== Proteome of human OCI-AML2 acute myeloid leukemia cells (trypsin digest) (1 to 221 of 4430) ==

OCI-AML2 is a human acute myeloid leukemia cell line. Cells harvested from steady-state culture were lysed whole and digested with LysC and trypsin. Sample-specific protein databases built from genome and transcriptome sequencing were used to identify variant peptides alongside reference proteins.

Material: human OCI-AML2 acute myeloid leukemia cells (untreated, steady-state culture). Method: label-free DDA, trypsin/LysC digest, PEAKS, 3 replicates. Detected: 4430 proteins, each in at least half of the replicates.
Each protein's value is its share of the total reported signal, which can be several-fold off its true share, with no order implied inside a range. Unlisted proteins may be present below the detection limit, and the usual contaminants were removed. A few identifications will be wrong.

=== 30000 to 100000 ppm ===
  H4C1 – Histone H4

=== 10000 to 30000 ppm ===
  EEF2 – Elongation factor 2
  H1-5 – Histone H1.5
  HNRNPA2B1 – Heterogeneous nuclear ribonucleoproteins A2/B1
  HSPA8 – Heat shock cognate 71 kDa protein
  HSPD1 – 60 kDa heat shock protein, mitochondrial
  NCL – Nucleolin
  PGK1 – Phosphoglycerate kinase 1

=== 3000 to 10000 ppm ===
  ARHGDIB – Rho GDP-dissociation inhibitor 2
  ATP5F1B – ATP synthase F(1) complex subunit beta, mitochondrial
  CALR – Calreticulin
  CCT2 – T-complex protein 1 subunit beta
  CCT8 – T-complex protein 1 subunit theta
  CFL1 – Cofilin-1
  CLIC1 – Chloride intracellular channel protein 1
  CORO1A – Coronin-1A
  DHX9 – ATP-dependent RNA helicase A
  EEF1A1 – Elongation factor 1-alpha 1
  ENO1 – Alpha-enolase
  FASN – Fatty acid synthase
  HNRNPA1 – Heterogeneous nuclear ribonucleoprotein A1
  HNRNPM – Heterogeneous nuclear ribonucleoprotein M
  HSP90AA1 – Heat shock protein HSP 90-alpha
  HSP90AB1 – Heat shock protein HSP 90-beta
  HSP90B1 – Endoplasmin
  HSPA5 – Endoplasmic reticulum chaperone BiP
  HSPA9 – Stress-70 protein, mitochondrial
  HSPE1 – 10 kDa heat shock protein, mitochondrial
  LCP1 – Plastin-2
  LDHA – L-lactate dehydrogenase A chain
  LDHB – L-lactate dehydrogenase B chain
  LMNB1 – Lamin-B1
  MDH2 – Malate dehydrogenase, mitochondrial
  MSN – Moesin
  MYH9 – Myosin-9
  P4HB – Protein disulfide-isomerase
  PARP1 – Poly [ADP-ribose] polymerase 1
  PDIA3 – Protein disulfide-isomerase A3
  PDIA6 – Protein disulfide-isomerase A6
  PFN1 – Profilin-1
  PPIB – Peptidyl-prolyl cis-trans isomerase B
  PRDX1 – Peroxiredoxin-1
  PRKDC – DNA-dependent protein kinase catalytic subunit
  RAN – GTP-binding nuclear protein Ran
  RPL4 – Large ribosomal subunit protein uL4
  RPL6 – Large ribosomal subunit protein eL6
  RPL7 – Large ribosomal subunit protein uL30
  RPL7A – Large ribosomal subunit protein eL8
  RPLP2 – Large ribosomal subunit protein P2
  RPS18 – Small ribosomal subunit protein uS13
  RPS2 – Small ribosomal subunit protein uS5
  RPS3 – Small ribosomal subunit protein uS3
  RPS3A – Small ribosomal subunit protein eS1
  RPS8 – Small ribosomal subunit protein eS8
  TCP1 – T-complex protein 1 subunit alpha
  TUBB – Tubulin beta chain
  XRCC6 – X-ray repair cross-complementing protein 6
  YBX1 – Y-box-binding protein 1

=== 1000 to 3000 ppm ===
  ACAT1 – Acetyl-CoA acetyltransferase, mitochondrial
  ACLY – ATP-citrate synthase
  AHCY – Adenosylhomocysteinase
  ALDOA – Fructose-bisphosphate aldolase A
  ANP32A – Acidic leucine-rich nuclear phosphoprotein 32 family member A
  APEX1 – DNA repair nuclease/redox regulator APEX1
  ARHGDIA – Rho GDP-dissociation inhibitor 1
  ATIC – Bifunctional purine biosynthesis protein ATIC
  C1QBP – Complement component 1 Q subcomponent-binding protein, mitochondrial
  CA2 – Carbonic anhydrase 2
  CAD – Multifunctional protein CAD
  CALM2 – Calmodulin-2
  CANX – Calnexin
  CAPG – Macrophage-capping protein
  CAT – Catalase
  CCT4 – T-complex protein 1 subunit delta
  CCT6A – T-complex protein 1 subunit zeta
  CCT7 – T-complex protein 1 subunit eta
  CES1 – Liver carboxylesterase 1
  CLTC – Clathrin heavy chain 1
  COTL1 – Coactosin-like protein
  DDX21 – Nucleolar RNA helicase 2
  DDX5 – Probable ATP-dependent RNA helicase DDX5
  EEF1B2 – Elongation factor 1-beta
  EEF1G – Elongation factor 1-gamma
  EFTUD2 – 116 kDa U5 small nuclear ribonucleoprotein component
  EIF2S2 – Eukaryotic translation initiation factor 2 subunit 2
  EIF3A – Eukaryotic translation initiation factor 3 subunit A
  EIF4A1 – Eukaryotic initiation factor 4A-I
  EIF4A3 – Eukaryotic initiation factor 4A-III
  EPRS1 – Bifunctional glutamate/proline--tRNA ligase
  ERP29 – Endoplasmic reticulum resident protein 29
  FABP5 – Fatty acid-binding protein 5
  FKBP4 – Peptidyl-prolyl cis-trans isomerase FKBP4
  FLNA – Filamin-A
  FUS – RNA-binding protein FUS
  GART – Trifunctional purine biosynthetic protein adenosine-3
  GDI2 – Rab GDP dissociation inhibitor beta
  GLO1 – Lactoylglutathione lyase
  GMPS – GMP synthase [glutamine-hydrolyzing]
  GSTP1 – Glutathione S-transferase P
  H1-10 – Histone H1.10
  HADHA – Trifunctional enzyme subunit alpha, mitochondrial
  HMGB2 – High mobility group protein B2
  HMGN1 – Non-histone chromosomal protein HMG-14
  HNRNPA3 – Heterogeneous nuclear ribonucleoprotein A3
  HNRNPAB – Heterogeneous nuclear ribonucleoprotein A/B
  HNRNPF – Heterogeneous nuclear ribonucleoprotein F
  HNRNPH1 – Heterogeneous nuclear ribonucleoprotein H
  HNRNPL – Heterogeneous nuclear ribonucleoprotein L
  HSPA4 – Heat shock 70 kDa protein 4
  HSPB1 – Heat shock protein beta-1
  IARS1 – Isoleucine--tRNA ligase, cytoplasmic
  IDH2 – Isocitrate dehydrogenase [NADP], mitochondrial
  IMPDH2 – Inosine-5'-monophosphate dehydrogenase 2
  KHSRP – Far upstream element-binding protein 2
  KPNB1 – Importin subunit beta-1
  LARS1 – Leucine--tRNA ligase, cytoplasmic
  LBR – Delta(14)-sterol reductase LBR
  LRPPRC – Leucine-rich PPR motif-containing protein, mitochondrial
  LRRC59 – Leucine-rich repeat-containing protein 59
  MCM2 – DNA replication licensing factor MCM2
  MCM4 – DNA replication licensing factor MCM4
  MCM5 – DNA replication licensing factor MCM5
  MCM6 – DNA replication licensing factor MCM6
  MCM7 – DNA replication licensing factor MCM7
  MDH1 – Malate dehydrogenase, cytoplasmic
  MIF – Macrophage migration inhibitory factor
  MTHFD1 – C-1-tetrahydrofolate synthase, cytoplasmic
  NME1 – Nucleoside diphosphate kinase A
  NUDC – Nuclear migration protein nudC
  PAK2 – Serine/threonine-protein kinase PAK 2
  PCBP1 – Poly(rC)-binding protein 1
  PCNA – Proliferating cell nuclear antigen
  PDIA4 – Protein disulfide-isomerase A4
  PEBP1 – Phosphatidylethanolamine-binding protein 1
  PGAM1 – Phosphoglycerate mutase 1
  PGD – 6-phosphogluconate dehydrogenase, decarboxylating
  PHB2 – Prohibitin-2
  PHGDH – D-3-phosphoglycerate dehydrogenase
  PPA1 – Inorganic pyrophosphatase
  PPIA – Peptidyl-prolyl cis-trans isomerase A
  PPP2R1A – Serine/threonine-protein phosphatase 2A 65 kDa regulatory subunit A alpha isoform
  PRDX2 – Peroxiredoxin-2
  PRDX3 – Thioredoxin-dependent peroxide reductase, mitochondrial
  PRDX6 – Peroxiredoxin-6
  PSMA1 – Proteasome subunit alpha type-1
  PTBP1 – Polypyrimidine tract-binding protein 1
  PTGES3 – Prostaglandin E synthase 3
  PTPRC – Receptor-type tyrosine-protein phosphatase C
  PYGL – Glycogen phosphorylase, liver form
  RAB7A – Ras-related protein Rab-7a
  RAC2 – Ras-related C3 botulinum toxin substrate 2
  RACK1 – Small ribosomal subunit protein RACK1
  RCC2 – Protein RCC2
  RNH1 – Ribonuclease inhibitor
  RNPEP – Aminopeptidase B
  RPL10 – Large ribosomal subunit protein uL16
  RPL10A – Large ribosomal subunit protein uL1
  RPL11 – Large ribosomal subunit protein uL5
  RPL12 – Large ribosomal subunit protein uL11
  RPL13 – Large ribosomal subunit protein eL13
  RPL13A – Large ribosomal subunit protein uL13
  RPL14 – Large ribosomal subunit protein eL14
  RPL15 – Large ribosomal subunit protein eL15
  RPL18 – Large ribosomal subunit protein eL18
  RPL19 – Large ribosomal subunit protein eL19
  RPL21 – Large ribosomal subunit protein eL21
  RPL23 – Large ribosomal subunit protein uL14
  RPL23A – Large ribosomal subunit protein uL23
  RPL24 – Large ribosomal subunit protein eL24
  RPL27 – Large ribosomal subunit protein eL27
  RPL27A – Large ribosomal subunit protein uL15
  RPL29 – Large ribosomal subunit protein eL29
  RPL3 – Large ribosomal subunit protein uL3
  RPL30 – Large ribosomal subunit protein eL30
  RPL31 – Large ribosomal subunit protein eL31
  RPL35 – Large ribosomal subunit protein uL29
  RPL5 – Large ribosomal subunit protein uL18
  RPL8 – Large ribosomal subunit protein uL2
  RPN1 – Dolichyl-diphosphooligosaccharide--protein glycosyltransferase subunit 1
  RPS11 – Small ribosomal subunit protein uS17
  RPS12 – Small ribosomal subunit protein eS12
  RPS13 – Small ribosomal subunit protein uS15
  RPS14 – Small ribosomal subunit protein uS11
  RPS16 – Small ribosomal subunit protein uS9
  RPS19 – Small ribosomal subunit protein eS19
  RPS20 – Small ribosomal subunit protein uS10
  RPS25 – Small ribosomal subunit protein eS25
  RPS28 – Small ribosomal subunit protein eS28
  RPS5 – Small ribosomal subunit protein uS7
  RPS6 – Small ribosomal subunit protein eS6
  RPS7 – Small ribosomal subunit protein eS7
  RPS9 – Small ribosomal subunit protein uS4
  RPSA – Small ribosomal subunit protein uS2
  RUVBL2 – RuvB-like 2
  S100A11 – Protein S100-A11
  SLC25A3 – Solute carrier family 25 member 3
  SND1 – Staphylococcal nuclease domain-containing protein 1
  SOD1 – Superoxide dismutase [Cu-Zn]
  SRSF3 – Serine/arginine-rich splicing factor 3
  SSB – Lupus La protein
  STMN1 – Stathmin
  SUB1 – Activated RNA polymerase II transcriptional coactivator p15
  TAGLN2 – Transgelin-2
  TALDO1 – Transaldolase
  TKT – Transketolase
  TLN1 – Talin-1
  TPI1 – Triosephosphate isomerase
  TRIM28 – Transcription intermediary factor 1-beta
  TUFM – Elongation factor Tu, mitochondrial
  TXN – Thioredoxin
  UBA1 – Ubiquitin-like modifier-activating enzyme 1
  VARS1 – Valine--tRNA ligase
  VAT1L – Synaptic vesicle membrane protein VAT-1 homolog-like
  VCP – Transitional endoplasmic reticulum ATPase
  VIM – Vimentin
  WDR1 – WD repeat-containing protein 1
  XRCC5 – X-ray repair cross-complementing protein 5
  YWHAB – 14-3-3 protein beta/alpha
  YWHAE – 14-3-3 protein epsilon
  YWHAQ – 14-3-3 protein theta
  YWHAZ – 14-3-3 protein zeta/delta

Beyond the usual histones, chaperones and glycolytic enzymes, several hematopoietic cytoskeletal regulators rank high, including ARHGDIB, coronin-1A (CORO1A) and L-plastin (LCP1).